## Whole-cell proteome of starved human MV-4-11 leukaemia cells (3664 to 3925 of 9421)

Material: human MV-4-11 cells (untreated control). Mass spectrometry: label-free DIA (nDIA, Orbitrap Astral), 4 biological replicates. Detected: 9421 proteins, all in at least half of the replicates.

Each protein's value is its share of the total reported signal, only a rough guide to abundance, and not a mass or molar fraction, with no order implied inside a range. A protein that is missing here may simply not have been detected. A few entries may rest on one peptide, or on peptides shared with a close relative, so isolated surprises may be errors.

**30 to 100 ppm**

| gene | name |
| --- | --- |
| ACBD5 | Acyl-CoA-binding domain-containing protein 5 |
| ADA2 | Adenosine deaminase 2 |
| ADAP1 | Arf-GAP with dual PH domain-containing protein 1 |
| ADD2 | Beta-adducin |
| AFG2B | ATPase family gene 2 protein homolog B |
| AGTRAP | Type-1 angiotensin II receptor-associated protein |
| ALDH1L1 | Cytosolic 10-formyltetrahydrofolate dehydrogenase |
| ALDH3B1 | Aldehyde dehydrogenase family 3 member B1 |
| ALG3 | Dol-P-Man:Man(5)GlcNAc(2)-PP-Dol alpha-1,3-mannosyltransferase |
| ANKLE2 | Ankyrin repeat and LEM domain-containing protein 2 |
| ANKMY2 | Ankyrin repeat and MYND domain-containing protein 2 |
| AP1G2 | AP-1 complex subunit gamma-like 2 |
| ARAF | Serine/threonine-protein kinase A-Raf |
| ARFGEF2 | Brefeldin A-inhibited guanine nucleotide-exchange protein 2 |
| ARRB2 | Beta-arrestin-2 |
| ARSB | Arylsulfatase B |
| ASF1A | Histone chaperone ASF1A |
| ATG16L1 | Autophagy-related protein 16-1 |
| ATG5 | Autophagy protein 5 |
| ATP1B1 | Sodium/potassium-transporting ATPase subunit beta-1 |
| BAG5 | BAG family molecular chaperone regulator 5 |
| BAIAP2 | BAR/IMD domain-containing adapter protein 2 |
| BDH2 | Dehydrogenase/reductase SDR family member 6 |
| BICD2 | Protein bicaudal D homolog 2 |
| BPTF | Nucleosome-remodeling factor subunit BPTF |
| CACHD1 | VWFA and cache domain-containing protein 1 |
| CALCOCO2 | Calcium-binding and coiled-coil domain-containing protein 2 |
| CAPN7 | Calpain-7 |
| CARD19 | Caspase recruitment domain-containing protein 19 |
| CCDC86 | Coiled-coil domain-containing protein 86 |
| CCNB2 | G2/mitotic-specific cyclin-B2 |
| CDC16 | Cell division cycle protein 16 homolog |
| CDIPT | CDP-diacylglycerol--inositol 3-phosphatidyltransferase |
| CENPB | Major centromere autoantigen B |
| CENPC | Centromere protein C |
| CEP131 | Centrosomal protein of 131 kDa |
| CEPT1 | Choline/ethanolaminephosphotransferase 1 |
| CHAF1A | Chromatin assembly factor 1 subunit A |
| CHMP6 | Charged multivesicular body protein 6 |
| CHUK | Inhibitor of nuclear factor kappa-B kinase subunit alpha |
| COMMD5 | COMM domain-containing protein 5 |
| COMMD7 | COMM domain-containing protein 7 |
| COX17 | Cytochrome c oxidase copper chaperone |
| CREBBP | CREB-binding protein |
| CREG1 | Protein CREG1 |
| CSNK1D | Casein kinase I isoform delta |
| CTCF | Transcriptional repressor CTCF |
| CXorf38 | Uncharacterized protein CXorf38 |
| CYSTM1 | Cysteine-rich and transmembrane domain-containing protein 1 |
| CYTH4 | Cytohesin-4 |
| DAGLB | Diacylglycerol lipase-beta |
| DAP | Death-associated protein 1 |
| DCTN5 | Dynactin subunit 5 |
| DGCR8 | Microprocessor complex subunit DGCR8 |
| DHX33 | ATP-dependent RNA helicase DHX33 |
| DHX36 | ATP-dependent DNA/RNA helicase DHX36 |
| DIAPH2 | Protein diaphanous homolog 2 |
| DNAJC17 | DnaJ homolog subfamily C member 17 |
| DOCK10 | Dedicator of cytokinesis protein 10 |
| DOK3 | Docking protein 3 |
| DUS3L | tRNA-dihydrouridine(47) synthase [NAD(P)(+)]-like |
| ECSIT | Evolutionarily conserved signaling intermediate in Toll pathway, mitochondrial |
| EGLN1 | Egl nine homolog 1 |
| EIF2D | Eukaryotic translation initiation factor 2D |
| ELMO1 | Engulfment and cell motility protein 1 |
| ENO2 | Gamma-enolase |
| EPB41L1 | Band 4.1-like protein 1 |
| ERAL1 | GTPase Era, mitochondrial |
| ERCC3 | General transcription and DNA repair factor IIH helicase/translocase subunit XPB |
| ERGIC2 | Endoplasmic reticulum-Golgi intermediate compartment protein 2 |
| ETFDH | Electron transfer flavoprotein-ubiquinone oxidoreductase, mitochondrial |
| ETV6 | Transcription factor ETV6 |
| EVL | Ena/VASP-like protein |
| FASTKD5 | FAST kinase domain-containing protein 5, mitochondrial |
| FBXO7 | F-box only protein 7 |
| FCF1 | rRNA-processing protein FCF1 homolog |
| FCGRT | IgG receptor FcRn large subunit p51 |
| FCSK | L-fucose kinase |
| FHL1 | Four and a half LIM domains protein 1 |
| FYTTD1 | UAP56-interacting factor |
| GALK2 | N-acetylgalactosamine kinase |
| GALT | Galactose-1-phosphate uridylyltransferase |
| GEMIN6 | Gem-associated protein 6 |
| GEMIN7 | Gem-associated protein 7 |
| GGA1 | ADP-ribosylation factor-binding protein GGA1 |
| GGT1 | Glutathione hydrolase 1 proenzyme |
| GIT2 | ARF GTPase-activating protein GIT2 |
| GLTP | Glycolipid transfer protein |
| GNG10 | Guanine nucleotide-binding protein G(I)/G(S)/G(O) subunit gamma-10 |
| GOSR2 | Golgi SNAP receptor complex member 2 |
| GPD1L | Glycerol-3-phosphate dehydrogenase 1-like protein |
| GPR108 | Protein GPR108 |
| GTF2H2 | General transcription factor IIH subunit 2 |
| GTF2H4 | General transcription factor IIH subunit 4 |
| HECTD3 | E3 ubiquitin-protein ligase HECTD3 |
| HELLS | Lymphoid-specific helicase |
| HELZ | Probable helicase with zinc finger domain |
| HIF1AN | Hypoxia-inducible factor 1-alpha inhibitor |
| HINT3 | Adenosine 5'-monophosphoramidase HINT3 |
| HOOK3 | Protein Hook homolog 3 |
| HS3ST3B1 | Heparan sulfate glucosamine 3-O-sulfotransferase 3B1 |
| IBA57 | Iron-sulfur cluster assembly factor IBA57, mitochondrial |
| IFI16 | Gamma-interferon-inducible protein 16 |
| INIP | SOSS complex subunit C |
| INPPL1 | Phosphatidylinositol 3,4,5-trisphosphate 5-phosphatase 2 |
| INSR | Insulin receptor |
| INTS5 | Integrator complex subunit 5 |
| IREB2 | Iron-responsive element-binding protein 2 |
| KDM3A | Lysine-specific demethylase 3A |
| KIF15 | Kinesin-like protein KIF15 |
| KLHDC8A | Kelch domain-containing protein 8A |
| L2HGDH | L-2-hydroxyglutarate dehydrogenase, mitochondrial |
| LILRB1 | Leukocyte immunoglobulin-like receptor subfamily B member 1 |
| LMF2 | Lipase maturation factor 2 |
| LRSAM1 | E3 ubiquitin-protein ligase LRSAM1 |
| LSM14B | Protein LSM14 homolog B |
| MACROH2A2 | Core histone macro-H2A.2 |
| MAN2A1 | Alpha-mannosidase 2 |
| MBD3 | Methyl-CpG-binding domain protein 3 |
| MECR | Enoyl-[acyl-carrier-protein] reductase, mitochondrial |
| MED17 | Mediator of RNA polymerase II transcription subunit 17 |
| MED25 | Mediator of RNA polymerase II transcription subunit 25 |
| MED4 | Mediator of RNA polymerase II transcription subunit 4 |
| MGST2 | Microsomal glutathione S-transferase 2 |
| MORC3 | MORC family CW-type zinc finger protein 3 |
| MPHOSPH8 | M-phase phosphoprotein 8 |
| MRC2 | C-type mannose receptor 2 |
| MRPL30 | Large ribosomal subunit protein uL30m |
| MRPS12 | Small ribosomal subunit protein uS12m |
| MRPS14 | Small ribosomal subunit protein uS14m |
| MT-ND1 | NADH-ubiquinone oxidoreductase chain 1 |
| MTFP1 | Mitochondrial fission process protein 1 |
| MTIF2 | Translation initiation factor IF-2, mitochondrial |
| MTMR2 | Phosphatidylinositol-3,5-bisphosphate 3-phosphatase MTMR2 |
| NAA20 | N-alpha-acetyltransferase 20 |
| NARF | Nuclear prelamin A recognition factor |
| NCK2 | Cytoplasmic protein NCK2 |
| NCOR1 | Nuclear receptor corepressor 1 |
| NDUFAF7 | Protein arginine methyltransferase NDUFAF7, mitochondrial |
| NFATC2IP | NFATC2-interacting protein |
| NHLRC2 | NHL repeat-containing protein 2 |
| NIPBL | Nipped-B-like protein |
| NRF1 | Nuclear respiratory factor 1 |
| NSMCE3 | Non-structural maintenance of chromosomes element 3 homolog |
| NUCB1 | Nucleobindin-1 |
| NUDT2 | Bis(5'-nucleosyl)-tetraphosphatase [asymmetrical] |
| NVL | Nuclear valosin-containing protein-like |
| OGFOD1 | Prolyl 3-hydroxylase OGFOD1 |
| OSBPL1A | Oxysterol-binding protein-related protein 1 |
| OVCA2 | Esterase OVCA2 |
| OXR1 | Oxidation resistance protein 1 |
| OXSM | 3-oxoacyl-[acyl-carrier-protein] synthase, mitochondrial |
| PDK1 | [Pyruvate dehydrogenase (acetyl-transferring)] kinase isozyme 1, mitochondrial |
| PEX3 | Peroxisomal biogenesis factor 3 |
| PGM3 | Phosphoacetylglucosamine mutase |
| PHF14 | PHD finger protein 14 |
| PHIP | PH-interacting protein |
| PIGU | GPI-anchor transamidase component PIGU |
| PIK3AP1 | Phosphoinositide 3-kinase adapter protein 1 |
| PLCB2 | 1-phosphatidylinositol 4,5-bisphosphate phosphodiesterase beta-2 |
| PLK1 | Serine/threonine-protein kinase PLK1 |
| POFUT2 | GDP-fucose protein O-fucosyltransferase 2 |
| POGLUT1 | Protein O-glucosyltransferase 1 |
| POLA2 | DNA polymerase alpha subunit B |
| POLE | DNA polymerase epsilon catalytic subunit A |
| POLR3A | DNA-directed RNA polymerase III subunit RPC1 |
| POLR3E | DNA-directed RNA polymerase III subunit RPC5 |
| POM121C | Nuclear envelope pore membrane protein POM 121C |
| PPIL2 | RING-type E3 ubiquitin-protein ligase PPIL2 |
| PPP1R11 | E3 ubiquitin-protein ligase PPP1R11 |
| PPP1R2 | Protein phosphatase inhibitor 2 |
| PPP1R2B | Protein phosphatase inhibitor 2 family member B |
| PPP4R2 | Serine/threonine-protein phosphatase 4 regulatory subunit 2 |
| PRKAA2 | 5'-AMP-activated protein kinase catalytic subunit alpha-2 |
| PRKD1 | Serine/threonine-protein kinase D1 |
| PRKD2 | Serine/threonine-protein kinase D2 |
| PRMT3 | Protein arginine N-methyltransferase 3 |
| PSME4 | Proteasome activator complex subunit 4 |
| PTGR3 | Prostaglandin reductase 3 |
| PTPN9 | Tyrosine-protein phosphatase non-receptor type 9 |
| PURB | Transcriptional regulator protein Pur-beta |
| QPCTL | Glutaminyl-peptide cyclotransferase-like protein |
| QPRT | Nicotinate-nucleotide pyrophosphorylase [carboxylating] |
| RAB9A | Ras-related protein Rab-9A |
| RABEP1 | Rab GTPase-binding effector protein 1 |
| RABGEF1 | Rab5 GDP/GTP exchange factor |
| RALBP1 | RalA-binding protein 1 |
| RASGRP2 | RAS guanyl-releasing protein 2 |
| RBM19 | Probable RNA-binding protein 19 |
| RBM38 | RNA-binding protein 38 |
| RCN3 | Reticulocalbin-3 |
| RETREG3 | Reticulophagy regulator 3 |
| RETSAT | All-trans-retinol 13,14-reductase |
| RPS19BP1 | Active regulator of SIRT1 |
| RPTOR | Regulatory-associated protein of mTOR |
| RSL24D1 | Probable ribosome biogenesis protein RLP24 |
| RSPH10B2/RSPH10B | Radial spoke head 10 homolog B2 |
| RUNX2 | Runt-related transcription factor 2 |
| RWDD1 | RWD domain-containing protein 1 |
| SAMD9 | Sterile alpha motif domain-containing protein 9 |
| SBNO2 | Protein strawberry notch homolog 2 |
| SCFD2 | Sec1 family domain-containing protein 2 |
| SFSWAP | Splicing factor, suppressor of white-apricot homolog |
| SHPK | Sedoheptulokinase |
| SHTN1 | Shootin-1 |
| SIRT2 | NAD-dependent protein deacetylase sirtuin-2 |
| SLC25A20 | Mitochondrial carnitine/acylcarnitine carrier protein |
| SMCR8 | Guanine nucleotide exchange protein SMCR8 |
| SMN1 | Survival motor neuron protein |
| SMYD5 | Protein-lysine N-trimethyltransferase SMYD5 |
| SNX29 | Sorting nexin-29 |
| SNX9 | Sorting nexin-9 |
| SPG21 | Maspardin |
| SPIN1 | Spindlin-1 |
| SPRYD7 | SPRY domain-containing protein 7 |
| SQLE | Squalene monooxygenase |
| SREK1 | Splicing regulatory glutamine/lysine-rich protein 1 |
| SRGAP2 | SLIT-ROBO Rho GTPase-activating protein 2 |
| SSH3 | Protein phosphatase Slingshot homolog 3 |
| STAG1 | Cohesin subunit SA-1 |
| STAM2 | Signal transducing adapter molecule 2 |
| STEEP1 | STING ER exit protein |
| STK38 | Serine/threonine-protein kinase 38 |
| STRIP1 | Striatin-interacting protein 1 |
| STRN3 | Striatin-3 |
| STRN4 | Striatin-4 |
| SUDS3 | Sin3 histone deacetylase corepressor complex component SDS3 |
| TACC3 | Transforming acidic coiled-coil-containing protein 3 |
| TAP2 | Antigen peptide transporter 2 |
| TASOR | Protein TASOR |
| TBC1D23 | TBC1 domain family member 23 |
| TBC1D9 | TBC1 domain family member 9 |
| TGS1 | Trimethylguanosine synthase |
| THADA | tRNA (32-2'-O)-methyltransferase regulator THADA |
| TIMM17B | Mitochondrial import inner membrane translocase subunit Tim17-B |
| TK2 | Thymidine kinase 2, mitochondrial |
| TMEM14C | Transmembrane protein 14C |
| TMEM192 | Transmembrane protein 192 |
| TMEM245 | Transmembrane protein 245 |
| TMEM256 | Transmembrane protein 256 |
| TMEM87A | Transmembrane protein 87A |
| TNFAIP2 | Tumor necrosis factor alpha-induced protein 2 |
| TOM1 | Target of Myb1 membrane trafficking protein |
| TRAF3IP3 | TRAF3-interacting JNK-activating modulator |
| TRAPPC8 | Trafficking protein particle complex subunit 8 |
| TTC19 | Tetratricopeptide repeat protein 19, mitochondrial |
| UBP1 | Upstream-binding protein 1 |
| UGCG | Ceramide glucosyltransferase |
| UNC119B | Protein unc-119 homolog B |
| UNG | Uracil-DNA glycosylase |
| UQCC3 | Ubiquinol-cytochrome-c reductase complex assembly factor 3 |
| UTP25 | U3 small nucleolar RNA-associated protein 25 homolog |
| VIRMA | Protein virilizer homolog |
| VPS51 | Vacuolar protein sorting-associated protein 51 homolog |
| WDR48 | WD repeat-containing protein 48 |
| WDR6 | tRNA (34-2'-O)-methyltransferase regulator WDR6 |
| WIZ | Protein Wiz |
| WRNIP1 | ATPase WRNIP1 |
| YTHDC2 | 3'-5' RNA helicase YTHDC2 |
| ZC3H7B | Zinc finger CCCH domain-containing protein 7B |
| ZNF592 | Zinc finger protein 592 |
| ZNF787 | Zinc finger protein 787 |